## Ahsa2 Activator of 90 kDa heat shock protein ATPase homolog 2 in Mus musculus [Q8N9S3]

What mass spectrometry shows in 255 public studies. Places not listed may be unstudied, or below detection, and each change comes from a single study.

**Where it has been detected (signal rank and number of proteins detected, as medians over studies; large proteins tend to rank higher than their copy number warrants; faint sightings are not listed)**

- calvarial osteoblasts	#950 of 4800 (1 study)
- lung adenocarcinoma cells	#1200 of 5500 (1 study)
- mini-oocytes	#1500 of 6000 (1 study)
- C2C12 cells	#1500 of 6100 (2 studies, 1400 to 1600)
- AML12 cells	#1500 of 5600 (2 studies, 1500 to 1600)
- MII oocytes	#1600 of 5200 (2 studies, 1100 to 2000)
- Neuro-2a cells	#1600 of 5200 (4 studies, 1200 to 2300)
- neural stem cells	#1700 of 6200 (2 studies, 1600 to 1900)
- B16-F10 cells	#1900 of 7400 (1 study)
- muscle stem cells	#1800 of 6900 (1 study)
- lens fiber cells	#1100 of 2300 (1 study)
- late 1-cell embryo	#1700 of 5200 (2 studies, 1100 to 2200)
- MH22a cells	#1900 of 6300 (1 study)
- full-grown oocytes	#1600 of 3800 (2 studies, 1100 to 2000)
- Hepa 1-6 cells	#2200 of 7800 (1 study)
- mIMCD3 cells	#1900 of 5400 (1 study)
- neocortex	#1900 of 5100 (1 study)
- posterior presomitic mesoderm	#2300 of 7400 (1 study)
- somites	#2400 of 7500 (1 study)
- oocytes	#1700 of 3600 (2 studies, 1400 to 1900)
- late 2-cell embryo	#2000 of 5200 (2 studies, 1400 to 2600)
- NSC-34 cells	#2300 of 6300 (1 study)
- embryonic cerebral cortex	#2300 of 6200 (2 studies, 2000 to 2600)
- cortical neurons	#2300 of 6000 (5 studies, 990 to 3800)
- anterior presomitic mesoderm	#2500 of 7500 (1 study)
- inhibitory forebrain neurons	#1800 of 3800 (1 study)
- Hoxb8 progenitor cells	#2000 of 4800 (1 study)
- lung tumor	#2200 of 5500 (1 study)
- Pfa1 cells	#1900 of 4100 (1 study)
- Hoxb8-derived neutrophils	#2000 of 3900 (1 study)
- E0771 cells	#2400 of 6000 (1 study)
- MEF cells	#2300 of 5100 (1 study)
- Ba/F3 cells	#2400 of 5700 (1 study)
- soleus muscle	#2200 of 4500 (2 studies, 1700 to 2600)
- pancreatic epithelial cells	#2400 of 5400 (1 study)
- primary myoblasts	#2500 of 6000 (1 study)
- reticulocytes	#1700 of 2500 (1 study)
- NIH-3T3 cells	#2600 of 5700 (5 studies, 2100 to 3500)
- C2C12 myotubes	#2100 of 3800 (3 studies, 1900 to 3500)
- head	#2600 of 5800 (1 study)
- ML-1 cells	#2900 of 7000 (1 study)
- Th17 cells	#2700 of 6000 (1 study)
- embryo	#2600 of 5400 (2 studies, 2300 to 2800)
- T cells	#3000 of 7400 (1 study)
- embryonic fibroblasts	#2800 of 6500 (15 studies, middle half 2100 to 3400)
- embryo head	#3000 of 7400 (1 study)
- pancreatic cancer organoids	#2500 of 5100 (1 study)
- dorsal root ganglion	#3400 of 8800 (2 studies, 3300 to 3600)
- tenocytes	#2900 of 6200 (1 study)
- cortical neurons (Mus musculus with West Nile virus)	#2600 of 4800 (1 study)
- adipose tissue	#3000 of 6500 (1 study)
- CLU177 cells	#2400 of 4100 (1 study)
- blastocyst	#2700 of 5200 (2 studies, 2400 to 3100)
- sciatic nerve	#3100 of 6700 (4 studies, 2100 to 4500)
- B16 cells	#2900 of 5600 (1 study)
- CD4+ T cells	#3400 of 7400 (3 studies, 3000 to 4600)
- retinal progenitor cells	#2700 of 4700 (1 study)
- pancreatic islets	#3000 of 5900 (1 study)
- hematopoietic progenitor cells	#3200 of 6600 (1 study)
- neuroblastoma tumor	#3600 of 8200 (2 studies, 3400 to 3800)
- hepatocytes	#3500 of 7700 (2 studies, 2600 to 4400)
- cardiomyocytes	#3000 of 5800 (2 studies, 2800 to 3200)
- heart	#2900 of 5200 (4 studies, 1800 to 4400)
- BV-2 cells	#3300 of 7100 (2 studies, 2400 to 4300)
- liver	#3000 of 5700 (42 studies, middle half 2700 to 3500)
- lung fibroblasts	#3400 of 7100 (1 study)
- iKras PDAC cells	#2900 of 5100 (1 study)
- LM3 cells	#3100 of 5800 (1 study)
- kidney tubules	#3200 of 6100 (2 studies, 3000 to 3400)
- bEnd.3 cells	#3000 of 5300 (2 studies, 2700 to 3400)
- cortical astrocytes	#3400 of 6500 (1 study)
- MIN6 cells	#3900 of 8300 (1 study)
- embryonic stem cells	#3300 of 6100 (11 studies, middle half 2900 to 3600)
- cardiac outflow tract	#3400 of 6200 (1 study)
- activated B cells	#3800 of 7800 (2 studies, 3600 to 3900)
- subcutaneous white adipose tissue	#3500 of 6900 (2 studies, 2000 to 5100)
- right ventricle	#3100 of 5100 (1 study)
- thymus	#3800 of 8000 (1 study)
- lymph node T cells	#3600 of 7000 (1 study)
- Th2 cells	#3700 of 7200 (2 studies, 3000 to 4300)
- gastruloids	#3100 of 5000 (1 study)
- CD8+ T cells	#3700 of 7100 (9 studies, middle half 3500 to 3900)
- heart left ventricle	#3100 of 5100 (2 studies, 2900 to 3300)
- N9 microglia	#3500 of 6300 (1 study)
- γδT17 cells	#3400 of 6100 (1 study)
- podocytes	#3800 of 7400 (1 study)
- kidney	#3700 of 6800 (3 studies, 3400 to 4100)
- skeletal muscle	#3600 of 6500 (3 studies, 1700 to 4400)
- blood progenitor cells	#4100 of 8300 (1 study)
- spinal cord neural stem cells	#3300 of 5400 (1 study)
- pancreatic cancer cells	#3800 of 7100 (1 study)
- BMA3.1A7 cells	#3400 of 5500 (1 study)
- left ventricle	#3200 of 4900 (3 studies, 3100 to 3800)
- left atrium	#3300 of 5300 (2 studies, 3000 to 3600)
- right atrium	#3400 of 5500 (2 studies, 3100 to 3800)
- B cells	#4000 of 7500 (1 study)
- activated CD4+ T cells	#3200 of 4800 (1 study)
- spinal cord stem cell cultures	#3300 of 4900 (1 study)
- brown adipose tissue	#3600 of 6100 (3 studies, 3100 to 4300)
- cancer-associated fibroblasts	#3500 of 5500 (1 study)
- cerebellum	#3900 of 6900 (1 study)
- immortalized bone marrow-derived macrophages	#3400 of 5400 (2 studies, 3100 to 3800)
- colon epithelial cells	#3700 of 6200 (2 studies, 3200 to 4200)
- prefrontal cortex	#3600 of 5600 (2 studies, 3000 to 4100)
- primary neurons	#4600 of 9200 (1 study)
- cytotoxic T cells	#3900 of 6600 (5 studies, 3100 to 3900)
- retina	#4100 of 7300 (3 studies, 3300 to 5200)
- bone marrow-derived macrophages	#4100 of 7100 (4 studies, 4000 to 5600)
- visceral adipose tissue	#4500 of 8700 (1 study)
- small cell lung cancer cells	#3700 of 5700 (1 study)
- J774A.1 cells	#3800 of 5900 (1 study)
- ovary	#4100 of 6900 (2 studies, 3300 to 4800)
- diaphragm	#3900 of 6100 (1 study)
- skin fibroblasts	#3600 of 5400 (1 study)
- subcutaneous adipose tissue	#4700 of 8700 (1 study)
- CGR8 cells	#3900 of 6000 (1 study)
- brain	#4400 of 7400 (8 studies, middle half 3600 to 5000)
- pancreas	#4400 of 7400 (2 studies, 4000 to 4800)
- striatum	#4600 of 8300 (2 studies, 4100 to 5100)
- RAW264.7 cells	#4100 of 6200 (1 study)
- mast cells	#4200 of 6600 (1 study)
- cortex	#4300 of 6700 (1 study)
- spleen	#4900 of 8600 (3 studies, 4800 to 6000)
- fibroblasts	#4700 of 7900 (1 study)
- blood myeloid cells	#4100 of 6000 (1 study)
- cultured microglia	#4500 of 7000 (1 study)
- hippocampus	#4500 of 6800 (5 studies, 4000 to 5100)
- thalamus	#5100 of 8800 (1 study)
- testis	#4900 of 7800 (2 studies)
- pluripotent stem cells	#4700 of 7000 (1 study)
- colon	#5500 of 9400 (2 studies, 5100 to 5900)
- cerebral cortex	#5000 of 7700 (2 studies, 4500 to 5600)
- gonadal white adipocytes	#5100 of 7600 (1 study)
- glomeruli	#5800 of 9700 (1 study)
- IMG microglial cells	#5200 of 7700 (2 studies, 5000 to 5400)
- hepatoma cells	#5500 of 8600 (1 study)
- spinal cord macrophages	#5500 of 8400 (1 study)
- kidney glomerulus	#5800 of 8800 (1 study)
- lung	#6100 of 9100 (3 studies, 4500 to 6500)

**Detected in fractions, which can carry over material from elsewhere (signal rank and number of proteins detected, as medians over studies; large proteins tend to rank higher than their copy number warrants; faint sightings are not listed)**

- C2C12 cells, cytoplasm	#1200 of 6900 (1 study)
- bone marrow, cytoplasm	#1800 of 8000 (1 study)

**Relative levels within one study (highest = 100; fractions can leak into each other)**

- MII oocytes 100, late 1-cell embryo 96, late 2-cell embryo 75, 4-cell embryo 65, down to 8-cell embryo 40
- fractions of neural stem cells: cytosol 100, whole 65, nucleus 19

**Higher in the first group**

- LPS + IL-4 stimulation vs naive — primary B cells from mouse lymph nodes, activated in culture — 11× (n=3)
- activated vs naive — primary B cells from mouse lymph nodes — 2.9× (n=3)
- LPS and IL-4 (24 h) vs naive — CD19+ B cells sorted from lymph nodes of adult C57BL/6 mice — 2.6× (n=3)
- TLR9 ligand added vs none, in wild-type B cells stimulated with anti-IgM and anti-CD40 — splenic CD23+ B cells from mice, purified and stimulated in vitro — 1.8× (n=4)
- TLR9 ligand added vs none, in Rock1 knockout B cells stimulated with anti-IgM and anti-CD40 — splenic CD23+ B cells from mice, purified and stimulated in vitro — 1.8× (n=4)
- anti-CD40 + IL-4 (40 h) vs naive — B cells purified from lymph nodes of adult C57BL/6 mice — 2.6× (n=3)
- anti-IgM (40 h) vs naive — B cells purified from lymph nodes of adult C57BL/6 mice — 2.5× (n=3)
- anti-IgM + anti-CD40 (40 h) vs naive — B cells purified from lymph nodes of adult C57BL/6 mice — 2.4× (n=3)
- anti-IgM + anti-CD40 + IL-4 (40 h) vs naive — B cells purified from lymph nodes of adult C57BL/6 mice — 3.2× (n=3)
- anti-IgM + IL-4 (40 h) vs naive — B cells purified from lymph nodes of adult C57BL/6 mice — 2.9× (n=3)
- day 3 vs day 0 of reprogramming, wild-type — mouse embryonic fibroblasts and early iPSC colonies during reprogramming with Yamanaka factors — 2.6× (n=3)
- day 3 vs day 0 of reprogramming, CYLD-deficient — mouse embryonic fibroblasts and early iPSC colonies during reprogramming with Yamanaka factors — 3.5× (n=3)
- serum/LIF steady state vs 2iL ground state — mouse E14Tg2a embryonic stem cells — 1.5× (n=3)
- 2iL to serum/LIF for 3 days vs 2iL — mouse E14Tg2a embryonic stem cells — 1.7× (n=3)
- 2iL to serum/LIF for 7 days vs 2iL — mouse E14Tg2a embryonic stem cells — 1.7× (n=3)
- 48 h vs 0 h — mouse embryonic stem cell-derived gastruloids — 2× (n=3)
- 72 h vs 0 h — mouse embryonic stem cell-derived gastruloids — 1.6× (n=3)
- 120 h vs 0 h — mouse embryonic stem cell-derived gastruloids — 1.5× (n=3)
- 6-AN/Cys@ZIF-8 (24 h) vs untreated — mouse Hepa1-6 hepatoma cells — 2× (n=4)
- LPS (24 h) vs untreated, in wild type cells — immortalized adult-derived mouse microglial (IMG) cells — 1.6× (n=3)
- HPRT1 DsiRNA lipid nanoparticles vs no lipid nanoparticles, wild type — liver of mice — 3.3× (n=3)
- 4 weeks vs 1 week of age — liver of C57BL/6J mice — 2.1× (n=10)
- hepatocyte-specific Atg7 knockout vs control — cytoplasmic fraction of livers from 3-month-old C57BL/6 mice — 1.8×
- LPS-induced acute lung injury vs saline control — lung tissue of adult male ICR mice — 1.9× (n=3)
- postnatal day 5 vs day 2 — oocytes isolated from mouse ovaries — 12× (n=6)

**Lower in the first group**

- 8-cell embryo vs 4-cell embryo — mouse oocytes and preimplantation embryos — 1.6× (n=3)
- Eif4a1 knockout vs wild type — splenic B cells from Cd23-cre mice activated for 24 h on CD40L-expressing feeder cells with IL-4 — 1.7× (n=3)
- rapamycin vs no rapamycin, both with anti-IgM + anti-CD40 + IL-4 — primary B cells from mouse lymph nodes, activated in culture — 3.6× (n=3)
- blastocyst vs full-grown oocyte — blastocysts from C57BL/6J female x PWK/PhJ male mice, cultured in vitro from 8-cell embryos vs full-grown oocytes of C57BL/6J female mice — quantified only in Full-grown oocyte (n=2)
- 4 weeks vs 1 week of age — brain of C57BL/6J mice — 1.8× (n=9)
- liver-specific Lonp1 knockout vs wild type — liver of mice — 1.6× (n=3)
- osmotic stress (sucrose 450 mosm/L, 24 h) vs control medium, both mock transfected — mouse embryonic fibroblast (MEF) cells — 2.2× (n=5)
- osmotic stress (sucrose 450 mosm/L, 24 h) vs control medium, both Bpgm knockdown — mouse embryonic fibroblast (MEF) cells — 2× (n=5)
- Mettl9 knockout vs wild type — neural stem cells differentiated in culture from mouse E14 embryonic stem cells — 1.5× (n=3)
- cycloheximide vs control — mouse NIH/3T3 fibroblasts — 2.2× (n=4)
- postnatal day 15 vs day 10 — oocytes isolated from mouse ovaries — 2.1× (n=6)

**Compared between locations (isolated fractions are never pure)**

- brain capillary fraction vs whole brain lysate — Mus musculus — 7.2× higher (n=4)
- liver vs brain — Mus musculus — 1.7× higher (n=2)
- nucleus vs whole cell input — mouse neural stem cells — 3.4× lower (n=4)
- nucleus vs cytosol — mouse neural stem cells — 5.2× lower (n=4)
- right atrium vs right ventricle — heart tissue of mice — 1.7× lower (n=3)

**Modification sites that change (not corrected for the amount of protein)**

- S189 phosphorylation (Q8N9S3): high KCl (56 mM, 5 min) vs low KCl (5.6 mM, 5 min) — cultured hippocampal neurons from mouse embryos (DIV21) — 1.7× lower (n=4)
- S189 phosphorylation (Q8N9S3): day 3 vs day 1 after plating, wild-type Erk1 — mouse NIH3T3 cell clones stably expressing human Erk1 — 4× lower (n=3)